## Homo sapiens RHBDD1 (Rhomboid-related protein 4)

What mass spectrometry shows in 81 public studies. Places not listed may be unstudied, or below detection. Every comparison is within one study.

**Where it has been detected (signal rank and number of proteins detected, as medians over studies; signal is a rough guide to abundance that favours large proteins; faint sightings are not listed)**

  jejunal enterocytes	rank 2200 of 6200 (1 study)
  jejunal mucosa	rank 2500 of 6400 (1 study)
  jejunal enteroids	rank 2700 of 6700 (1 study)
  CD4+ T cells	rank 3300 of 7700 (1 study)
  bone marrow plasma cells	rank 2400 of 3900 (1 study)
  hepatocytes	rank 2600 of 4500 (1 study)
  patient-derived tumoroids	rank 3300 of 6600 (1 study)
  A431 cells	rank 2700 of 4400 (1 study)
  bile duct	rank 2800 of 4600 (1 study)
  liver	rank 3000 of 5300 (5 studies, 1800 to 4100)
  skin tumor	rank 3400 of 6500 (1 study)
  THP-1 macrophages	rank 3100 of 5600 (1 study)
  BE(2)-C cells	rank 3800 of 7400 (1 study)
  SW620 cells	rank 3500 of 6500 (1 study)
  primary hepatocytes	rank 3200 of 5400 (2 studies, 2600 to 3800)
  SNU-387 cells	rank 3600 of 6300 (2 studies, 1900 to 5300)
  CD8+ CAR-T cells	rank 4000 of 6400 (1 study)
  mobilized peripheral blood CD34+ cells	rank 4600 of 8300 (1 study)
  PSN1 cells	rank 4900 of 8900 (1 study)
  leukemic stem/progenitor cells	rank 4700 of 7800 (1 study)
  prostate cancer cells	rank 5200 of 9600 (1 study)
  MCF7 cells	rank 5000 of 8900 (1 study)
  medulloblastoma	rank 4900 of 8200 (1 study)
  medulloblastoma tumor	rank 5000 of 8300 (1 study)
  HCT116 cells	rank 4900 of 7900 (4 studies, 4300 to 6700)
  iPSC-derived dopaminergic neurons	rank 5200 of 8800 (1 study)
  SH-SY5Y cells	rank 5000 of 8000 (2 studies, 4900 to 5100)
  Huh7 cells	rank 5300 of 9100 (2 studies, 3700 to 7000)
  H1299 cells	rank 4900 of 7500 (2 studies, 4700 to 5000)
  AML cells	rank 4600 of 6600 (1 study)
  MDA-MB-468 cells	rank 5900 of 11000 (1 study)
  endothelial colony forming cells	rank 5300 of 8300 (1 study)
  microglia	rank 5000 of 7200 (1 study)
  valve interstitial cells	rank 5100 of 7600 (1 study)
  OPM-2 cells	rank 5300 of 8100 (1 study)
  LS180 cells	rank 6200 of 11000 (1 study)
  ovarian tumor	rank 5700 of 8900 (1 study)
  PANC-1 cells	rank 5400 of 7800 (1 study)
  HEK293 cells	rank 5800 of 8900 (4 studies, 4800 to 7000)
  D283 Med cells	rank 6000 of 9600 (1 study)
  LS1034 cells	rank 5500 of 7900 (1 study)
  blood outgrowth endothelial cells	rank 5800 of 8300 (1 study)
  colorectal tumor	rank 6400 of 10000 (1 study)
  iPSC-derived cardiomyocytes	rank 7000 of 11000 (1 study)

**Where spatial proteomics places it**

  endoplasmic reticulum	liver, HEK293 cells, SGBS adipocytes, THP-1 cells, A549 cells

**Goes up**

  covalent PIN1 inhibitor CL41 vs DMSO — cultured human cells — 1.3-fold (n=2)
  orthochromatic stage vs polychromatophilic stage — FACS-sorted erythroid cells from in vitro differentiation of human CD34+ hematopoietic stem and progenitor cells — 1.5-fold (n=4)
  doxycycline-induced SPG7 E409Q vs uninduced (DMSO) — human HEK cells with inducible His-tagged SPG7 — 1.6-fold (n=5)
  Torin2 (24 h) vs DMSO — human HMC3 microglial cells — 1.5-fold (n=3)
  10 µM DUBTAC A1 (48 h) vs DMSO — human Huh7 cells — 1.7-fold (n=3)
  Inflachromene (5 days) vs untreated — proliferative early-passage human IMR90 lung fibroblasts — 1.7-fold (n=3)
  day 17 of differentiation vs day 0 — human induced pluripotent stem cells differentiated into keratinocytes in culture — 2.5-fold (n=5)
  day 4 of differentiation vs day 0 iPSCs — human Ff-I01 iPSCs differentiated into hepatocyte-like cells in 2D culture — 1.7-fold (n=2)
  day 7 of differentiation vs day 0 iPSCs — human Ff-I01 iPSCs differentiated into hepatocyte-like cells in 2D culture — 2.3-fold (n=3)
  day 11 of differentiation vs day 0 iPSCs — human Ff-I01 iPSCs differentiated into hepatocyte-like cells in 2D culture — 1.8-fold (n=3)
  day 13 of differentiation vs day 0 iPSCs — human Ff-I01 iPSCs differentiated into hepatocyte-like cells in 2D culture — 1.7-fold (n=3); this study has 2 more such comparisons
  hepatocellular carcinoma vs intrahepatic cholangiocarcinoma on normal liver — fresh-frozen tumour tissue from patients with liver or bile duct cancers — 2.5-fold (n=6)
  compound T (48 h) vs DMSO — human LNCaP cells — 1.5-fold (n=3)
  STARD7 shRNA knockdown vs control shRNA — human MCF7 breast cancer cells — 1.5-fold (n=3)
  IFN-γ (48 h) vs no IFN-γ, both with negative control siRNA — human NCI-H1944 lung adenocarcinoma cells — 1.5-fold (n=3)
  IFN-γ (48 h) vs no IFN-γ, both with PTP4A1 siRNA — human NCI-H1944 lung adenocarcinoma cells — 1.5-fold (n=3)
  10 µM TBBPA vs DMSO (8 days) — in vitro differentiated human SGBS adipocytes — 1.6-fold (n=4)
  10 µM TCBPA vs DMSO (8 days) — in vitro differentiated human SGBS adipocytes — 1.7-fold (n=4)
  acidic pH 6.4 vs pH 7.4, both in hypoxia — human SW1222 colorectal cancer cells — 1.7-fold (n=3)
  temozolomide for 6 days vs untreated — human U251 glioblastoma cells under continuous temozolomide treatment — 1.8-fold (n=5)

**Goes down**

  alpha variant SARS-CoV-2 (7 days) vs not infected — human Calu-3 lung adenocarcinoma cells — 1.3-fold (n=3)
  1 µM Compound X (18 h) vs DMSO vehicle — primary human intrahepatic cholangiocytes grown in culture — 1.9-fold (n=3)
  3 µM Compound X (18 h) vs DMSO vehicle — primary human intrahepatic cholangiocytes grown in culture — 2-fold (n=3)
  cortical organoids (IDMA medium) vs undifferentiated iPSCs — 10-week cortical organoids differentiated from human induced pluripotent stem cells vs human induced pluripotent stem cells (UCLiOO017-A-1 line) — quantified only in iPSC (n=3)
  Ngn2-induced neurons (18 days) vs hiPSCs — human hiPSC-derived Ngn2-induced neurons vs human hiPSCs — 4.1-fold (n=2)
  day 14 of neuronal induction vs undifferentiated iPSCs — human iPSC-derived cells carrying doxycycline-inducible NGN2, cultured feeder-free — quantified only in iPSC (n=3)
  iPSC 201B7 vs parental dermal fibroblasts — human induced pluripotent stem cells 201B7 vs human dermal fibroblasts HDF1388 in culture — 2-fold (n=3)
  hypoxia (1% O2) vs normoxia — mitochondria isolated from human MCF-7 cells — 7.5-fold

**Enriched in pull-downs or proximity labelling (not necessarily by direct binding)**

  SLC4A2 pull-down vs GFP alone — StrepTactin pull-downs from doxycycline-induced human HEK 293 cells overexpressing a Strep-HA-tagged bait — quantified only in SLC4A2 (n=2)
  RHBDL4-FLAG pull-down vs untagged control pull-down — anti-FLAG pull-downs from microsomes of human HEK293T cells — 19-fold (n=3)
  ZDHHC20(Y181G) vs wild-type ZDHHC20, both labelled with 18-Bz probe — probe-labelled, click-enriched proteins from human HEK293T cells overexpressing ZDHHC20 — quantified only in Y181G mutant (n=4)

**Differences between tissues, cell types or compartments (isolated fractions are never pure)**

  cultured fibroblasts vs cultured keratinocytes — Homo sapiens — 2.4-fold higher (n=5)

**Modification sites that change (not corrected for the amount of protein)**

  S269 phosphorylation (Q8TEB9): kinase-dead DYRK1A(K188R)-SFB vs wild-type DYRK1A-SFB overexpression — human RPE-1 retinal pigment epithelial cells — 2-fold lower (n=4)
  S291 phosphorylation (Q8TEB9): 10% serum (10 min) vs untreated — human cardiac myocytes (HCM) in culture — 1.9-fold higher (n=4)
  S314 phosphorylation (Q8TEB9): Salmonella infection (30 min) vs uninfected — human HCT116 cells — 3.9-fold higher (n=3)
  S314 phosphorylation (Q8TEB9): Salmonella infection (2 h) vs uninfected — human HCT116 cells — 1.9-fold higher (n=3)
  S314 phosphorylation (Q8TEB9): Salmonella infection for 2 h vs 30 min — human HCT116 cells — 2.2-fold lower (n=3)
  S314 phosphorylation (Q8TEB9): cisplatin for 24 h vs untreated, V5 control cells — human OVCAR5 ovarian cancer cells — 21-fold lower (n=4)